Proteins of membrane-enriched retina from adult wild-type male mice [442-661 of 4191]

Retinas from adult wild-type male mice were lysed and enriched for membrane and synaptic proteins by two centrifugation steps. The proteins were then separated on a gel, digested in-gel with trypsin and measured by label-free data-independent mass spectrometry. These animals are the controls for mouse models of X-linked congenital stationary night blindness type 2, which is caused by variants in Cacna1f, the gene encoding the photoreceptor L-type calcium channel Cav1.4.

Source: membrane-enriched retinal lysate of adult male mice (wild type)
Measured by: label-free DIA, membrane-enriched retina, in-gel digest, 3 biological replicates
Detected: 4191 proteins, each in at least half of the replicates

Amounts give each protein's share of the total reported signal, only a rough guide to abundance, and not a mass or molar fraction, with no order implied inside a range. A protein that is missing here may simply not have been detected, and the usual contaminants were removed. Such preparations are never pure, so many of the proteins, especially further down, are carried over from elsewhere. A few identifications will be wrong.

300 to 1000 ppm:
Aldh2, Aldehyde dehydrogenase, mitochondrial [P47738]
Chchd3, MICOS complex subunit Mic19 [Q9CRB9]
Copa, Coatomer subunit alpha [Q8CIE6]
Dars1, Aspartate--tRNA ligase, cytoplasmic [Q922B2]
Eif4a2, Eukaryotic initiation factor 4A-II [P10630]
Farsa, Phenylalanine--tRNA ligase alpha subunit [Q8C0C7]
Gnaz, Guanine nucleotide-binding protein G(z) subunit alpha [O70443]
Gpm6b, Neuronal membrane glycoprotein M6-b [P35803]
Hibadh, 3-hydroxyisobutyrate dehydrogenase, mitochondrial [Q99L13]
Lonp1, Lon protease homolog, mitochondrial [Q8CGK3]
Lyz1, Lysozyme C-1 [P17897]
Mars1, Methionine--tRNA ligase, cytoplasmic [Q68FL6]
Ndufb8, NADH dehydrogenase [ubiquinone] 1 beta subcomplex subunit 8, mitochondrial [Q9D6J5]
Nomo1, BOS complex subunit NOMO1 [Q6GQT9]
Prdx3, Thioredoxin-dependent peroxide reductase, mitochondrial [P20108]
Psma3, Proteasome subunit alpha type-3 [O70435]
Rpl7a, Large ribosomal subunit protein eL8 [P12970]
Rps11, Small ribosomal subunit protein uS17 [P62281]
Scamp1, Secretory carrier-associated membrane protein 1 [Q8K021]
Slc38a3, Sodium-coupled neutral amino acid transporter 3 [Q9DCP2]

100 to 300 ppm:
Abca8a, ABC-type organic anion transporter ABCA8A [Q8K442]
Abcb7, Iron-sulfur clusters transporter ABCB7, mitochondrial [Q61102]
Acaa2, 3-ketoacyl-CoA thiolase, mitochondrial [Q8BWT1]
Acad9, Complex I assembly factor ACAD9, mitochondrial [Q8JZN5]
Acsl1, Long-chain-fatty-acid--CoA ligase 1 [P41216]
Acsl3, Fatty acid CoA ligase Acsl3 [Q9CZW4]
Add1, Alpha-adducin [Q9QYC0]
Ago1, Protein argonaute-1 [Q8CJG1]
Ahcy, Adenosylhomocysteinase [P50247]
Aifm1, Apoptosis-inducing factor 1, mitochondrial [Q9Z0X1]
Akr1e2, 1,5-anhydro-D-fructose reductase [Q9DCT1]
Aldh1a1, Aldehyde dehydrogenase 1A1 [P24549]
Aldh6a1, Methylmalonate-semialdehyde/malonate-semialdehyde dehydrogenase [acylating], mitochondrial [Q9EQ20]
Alg10b, Dol-P-Glc:Glc(2)Man(9)GlcNAc(2)-PP-Dol alpha-1,2-glucosyltransferase [Q3UGP8]
Alyref, THO complex subunit 4 [O08583]
Anxa1, Annexin A1 [P10107]
Anxa7, Annexin A7 [Q07076]
Ap1g1, AP-1 complex subunit gamma-1 [P22892]
Ap2a1, AP-2 complex subunit alpha-1 [P17426]
Ap2s1, AP-2 complex subunit sigma [P62743]
Apoo, MICOS complex subunit Mic26 [Q9DCZ4]
Aqp1, Aquaporin-1 [Q02013]
Arcn1, Coatomer subunit delta [Q5XJY5]
Arhgap1, Rho GTPase-activating protein 1 [Q5FWK3]
Arrb1, Beta-arrestin-1 [Q8BWG8]
Atp2b2, Plasma membrane calcium-transporting ATPase 2 [Q9R0K7]
Atp2b4, Plasma membrane calcium-transporting ATPase 4 [Q6Q477]
Atp5mg, ATP synthase F(0) complex subunit g, mitochondrial [Q9CPQ8]
Atp6v1d, V-type proton ATPase subunit D [P57746]
Bbs1, BBSome complex member BBS1 [Q3V3N7]
Bbs9, Protein PTHB1 [Q811G0]
Bsn, Protein bassoon [O88737]
Cacna2d2, Voltage-dependent calcium channel subunit alpha-2/delta-2 [Q6PHS9]
Calb2, Calretinin [Q08331]
Caprin1, Caprin-1 [Q60865]
Cd44, CD44 antigen [P15379]
Celf2, CUGBP Elav-like family member 2 [Q9Z0H4]
Ckap4, Cytoskeleton-associated protein 4 [Q8BMK4]
Copb2, Coatomer subunit beta' [O55029]
Coro2b, Coronin-2B [Q8BH44]
Cpne5, Copine-5 [Q8JZW4]
Cpsf6, Cleavage and polyadenylation specificity factor subunit 6 [Q6NVF9]
Cpt2, Carnitine O-palmitoyltransferase 2, mitochondrial [P52825]
Cse1l, Exportin-2 [Q9ERK4]
Cspg5, Chondroitin sulfate proteoglycan 5 [Q71M36]
Ctnna1, Catenin alpha-1 [P26231]
Cyb5r3, NADH-cytochrome b5 reductase 3 [Q9DCN2]
Ddah1, N(G),N(G)-dimethylarginine dimethylaminohydrolase 1 [Q9CWS0]
Ddb1, DNA damage-binding protein 1 [Q3U1J4]
Ddost, Dolichyl-diphosphooligosaccharide--protein glycosyltransferase 48 kDa subunit [O54734]
Ddx6, Probable ATP-dependent RNA helicase DDX6 [P54823]
Dhrs1, Dehydrogenase/reductase SDR family member 1 [Q99L04]
Dhx15, ATP-dependent RNA helicase DHX15 [O35286]
Dlg4, Disks large homolog 4 [Q62108]
Dnm3, Dynamin-3 [Q8BZ98]
Dpp6, A-type potassium channel modulatory protein DPP6 [Q9Z218]
Dpysl4, Dihydropyrimidinase-related protein 4 [O35098]
Dpysl5, Dihydropyrimidinase-related protein 5 [Q9EQF6]
Dsp, Desmoplakin [E9Q557]
Ecsit, Evolutionarily conserved signaling intermediate in Toll pathway, mitochondrial [Q9QZH6]
Eftud2, 116 kDa U5 small nuclear ribonucleoprotein component [O08810]
Eif3a, Eukaryotic translation initiation factor 3 subunit A [P23116]
Eif4b, Eukaryotic translation initiation factor 4B [Q8BGD9]
Eml5, Echinoderm microtubule-associated protein-like 5 [Q8BQM8]
Erlin2, Erlin-2 [Q8BFZ9]
Etfb, Electron transfer flavoprotein subunit beta [Q9DCW4]
FAM120A, Constitutive coactivator of PPAR-gamma-like protein 1 [Q6A0A9]
Fam120c, Constitutive coactivator of PPAR-gamma-like protein 2 [Q8C3F2]
Fam162a, Protein FAM162A [Q9D6U8]
Fam169a, Soluble lamin-associated protein of 75 kDa [Q5XG69]
Fam98b, Protein FAM98B [Q80VD1]
Fbl, rRNA 2'-O-methyltransferase fibrillarin [P35550]
Fkbp8, Peptidyl-prolyl cis-trans isomerase FKBP8 [O35465]
Fxr1, RNA-binding protein FXR1 [Q61584]
Gatd3, Glutamine amidotransferase-like class 1 domain-containing protein 3, mitochondrial [Q9D172]
Glo1, Lactoylglutathione lyase [Q9CPU0]
Gna11, Guanine nucleotide-binding protein subunit alpha-11 [P21278]
Gnas, Guanine nucleotide-binding protein G(s) subunit alpha isoforms short [P63094]
Gnat2, Guanine nucleotide-binding protein G(t) subunit alpha-2 [P50149]
Gnb5, Guanine nucleotide-binding protein subunit beta-5 [P62881]
Gpx4, Phospholipid hydroperoxide glutathione peroxidase GPX4 [O70325]
Gstp1, Glutathione S-transferase P 1 [P19157]
H1-2, Histone H1.2 [P15864]
Hadh, Hydroxyacyl-coenzyme A dehydrogenase, mitochondrial [Q61425]
Hadha, Trifunctional enzyme subunit alpha, mitochondrial [Q8BMS1]
Hadhb, Trifunctional enzyme subunit beta, mitochondrial [Q99JY0]
Hdlbp, Vigilin [Q8VDJ3]
Hnrnpa0, Heterogeneous nuclear ribonucleoprotein A0 [Q9CX86]
Hnrnpab, Heterogeneous nuclear ribonucleoprotein A/B [Q99020]
Hnrnpf, Heterogeneous nuclear ribonucleoprotein F [Q9Z2X1]
Hras, GTPase HRas [Q61411]
Hsd17b4, Peroxisomal multifunctional enzyme type 2 [P51660]
Hyou1, Hypoxia up-regulated protein 1 [Q9JKR6]
Idh2, Isocitrate dehydrogenase [NADP], mitochondrial [P54071]
Iqsec3, IQ motif and SEC7 domain-containing protein 3 [Q3TES0]
Khdrbs1, KH domain-containing, RNA-binding, signal transduction-associated protein 1 [Q60749]
Lipt2, Octanoyl-[acyl-carrier-protein]:protein N-octanoyltransferase LIPT2, mitochondrial [Q9D009]
Lmnb1, Lamin-B1 [P14733]
Lrp1, Prolow-density lipoprotein receptor-related protein 1 [Q91ZX7]
Luc7l2, Putative RNA-binding protein Luc7-like 2 [Q7TNC4]
Map1a, Microtubule-associated protein 1A [Q9QYR6]
Mapre3, Microtubule-associated protein RP/EB family member 3 [Q6PER3]
Mcu, Calcium uniporter protein, mitochondrial [Q3UMR5]
Mif, Macrophage migration inhibitory factor [P34884]
Mogs, Mannosyl-oligosaccharide glucosidase [Q80UM7]
Mtarc2, Mitochondrial amidoxime reducing component 2 [Q922Q1]
Mthfd1, C-1-tetrahydrofolate synthase, cytoplasmic [Q922D8]
Myo5a, Unconventional myosin-Va [Q99104]
Myo6, Unconventional myosin-VI [Q64331]
Ncln, BOS complex subunit NCLN [Q8VCM8]
Ncoa5, Nuclear receptor coactivator 5 [Q91W39]
Ndrg2, Protein NDRG2 [Q9QYG0]
Ndufa13, NADH dehydrogenase [ubiquinone] 1 alpha subcomplex subunit 13 [Q9ERS2]
Ndufa4, Cytochrome c oxidase subunit NDUFA4 [Q62425]
Ndufa9, NADH dehydrogenase [ubiquinone] 1 alpha subcomplex subunit 9, mitochondrial [Q9DC69]
Ndufb10, NADH dehydrogenase [ubiquinone] 1 beta subcomplex subunit 10 [Q9DCS9]
Ndufc2, NADH dehydrogenase [ubiquinone] 1 subunit C2 [Q9CQ54]
Nfasc, Neurofascin [Q810U3]
Nherf1, Na(+)/H(+) exchange regulatory cofactor NHE-RF1 [P70441]
Nlgn2, Neuroligin-2 [Q69ZK9]
Npepps, Puromycin-sensitive aminopeptidase [Q11011]
Nt5e, 5'-nucleotidase [Q61503]
Palm, Paralemmin-1 [Q9Z0P4]
Pc, Pyruvate carboxylase, mitochondrial [Q05920]
Pcbp1, Poly(rC)-binding protein 1 [P60335]
Pdhx, Pyruvate dehydrogenase protein X component, mitochondrial [Q8BKZ9]
Pdia4, Protein disulfide-isomerase A4 [P08003]
Pdia6, Protein disulfide-isomerase A6 [Q922R8]
Ppa1, Inorganic pyrophosphatase [Q9D819]
Ppp2ca, Serine/threonine-protein phosphatase 2A catalytic subunit alpha isoform [P63330]
Ppp2r1a, Serine/threonine-protein phosphatase 2A 65 kDa regulatory subunit A alpha isoform [Q76MZ3]
Prdx4, Peroxiredoxin-4 [O08807]
Preb, Guanine nucleotide-exchange factor SEC12 [Q9WUQ2]
Prkar2a, cAMP-dependent protein kinase type II-alpha regulatory subunit [P12367]
Prom1, Prominin-1 [O54990]
Psmb1, Proteasome subunit beta type-1 [O09061]
Psmb6, Proteasome subunit beta type-6 [Q60692]
Psmc3, 26S proteasome regulatory subunit 6A [O88685]
Psmd11, 26S proteasome non-ATPase regulatory subunit 11 [Q8BG32]
Psmd13, 26S proteasome non-ATPase regulatory subunit 13 [Q9WVJ2]
Psmd14, 26S proteasome non-ATPase regulatory subunit 14 [O35593]
Psmd2, 26S proteasome non-ATPase regulatory subunit 2 [Q8VDM4]
Psmd8, 26S proteasome non-ATPase regulatory subunit 8 [Q9CX56]
Ptprz1, Receptor-type tyrosine-protein phosphatase zeta [B9EKR1]
Puf60, Poly(U)-binding-splicing factor PUF60 [Q3UEB3]
Pygb, Glycogen phosphorylase, brain form [Q8CI94]
Rab10, Ras-related protein Rab-10 [P61027]
Rab18, Ras-related protein Rab-18 [P35293]
Rab2a, Ras-related protein Rab-2A [P53994]
Rab3c, Ras-related protein Rab-3C [P62823]
Raly, RNA-binding protein Raly [Q64012]
Rbm39, RNA-binding protein 39 [Q8VH51]
Rbmx, RNA-binding motif protein, X chromosome [Q9WV02]
Rcn2, Reticulocalbin-2 [Q8BP92]
Rcvrn, Recoverin [P34057]
Reep6, Receptor expression-enhancing protein 6 [Q9JM62]
Rhoa, Transforming protein RhoA [Q9QUI0]
Rpl19, Large ribosomal subunit protein eL19 [P84099]
Rpl30, Large ribosomal subunit protein eL30 [P62889]
Rpl31, Large ribosomal subunit protein eL31 [P62900]
Rplp0, Large ribosomal subunit protein uL10 [P14869]
Rpn2, Dolichyl-diphosphooligosaccharide--protein glycosyltransferase subunit 2 [Q9DBG6]
Rps16, Small ribosomal subunit protein uS9 [P14131]
Rps19, Small ribosomal subunit protein eS19 [Q9CZX8]
Rps20, Small ribosomal subunit protein uS10 [P60867]
Rps5, Small ribosomal subunit protein uS7 [P97461]
Rps8, Small ribosomal subunit protein eS8 [P62242]
Rtn1, Reticulon-1 [Q8K0T0]
Sart3, Spliceosome associated factor 3, U4/U6 recycling protein [Q9JLI8]
Sec23a, Protein transport protein Sec23A [Q01405]
Septin5, Septin-5 [Q9Z2Q6]
Sh3gl2, Endophilin-A1 [Q62420]
Sh3glb2, Endophilin-B2 [Q8R3V5]
Shmt2, Serine hydroxymethyltransferase, mitochondrial [Q9CZN7]
Slc1a2, Excitatory amino acid transporter 2 [P43006]
Slc27a4, Long-chain fatty acid transport protein 4 [Q91VE0]
Slc2a3, Solute carrier family 2, facilitated glucose transporter member 3 [P32037]
Slc4a10, Sodium-driven chloride bicarbonate exchanger [Q5DTL9]
Slc8a1, Sodium/calcium exchanger 1 [P70414]
Snrnp200, U5 small nuclear ribonucleoprotein 200 kDa helicase [Q6P4T2]
Snrpb/Snrpn, Small nuclear ribonucleoprotein-associated protein B [P27048]
Srrm2, Serine/arginine repetitive matrix protein 2 [Q8BTI8]
Strbp, Spermatid perinuclear RNA-binding protein [Q91WM1]
Stt3b, Dolichyl-diphosphooligosaccharide--protein glycosyltransferase subunit STT3B [Q3TDQ1]
Synj1, Synaptojanin-1 [Q8CHC4]
Thy1, Thy-1 membrane glycoprotein [P01831]
Tm9sf3, Transmembrane 9 superfamily member 3 [Q9ET30]
Tmed9, Transmembrane emp24 domain-containing protein 9 [Q99KF1]
Tmem65, Transmembrane protein 65 [Q4VAE3]
Tmx3, Protein disulfide-isomerase TMX3 [Q8BXZ1]
Upf1, Regulator of nonsense transcripts 1 [Q9EPU0]
Uqcrq, Cytochrome b-c1 complex subunit 8 [Q9CQ69]
Usp14, Ubiquitin carboxyl-terminal hydrolase 14 [Q9JMA1]
Vapa, Vesicle-associated membrane protein-associated protein A [Q9WV55]
Vps11, Vacuolar protein sorting-associated protein 11 homolog [Q91W86]
Vps26b, Vacuolar protein sorting-associated protein 26B [Q8C0E2]
Wdr7, WD repeat-containing protein 7 [Q920I9]
Ywhae, 14-3-3 protein epsilon [P62259]
Zer1, Protein zer-1 homolog [Q80ZJ6]
Zfr, Zinc finger RNA-binding protein [O88532]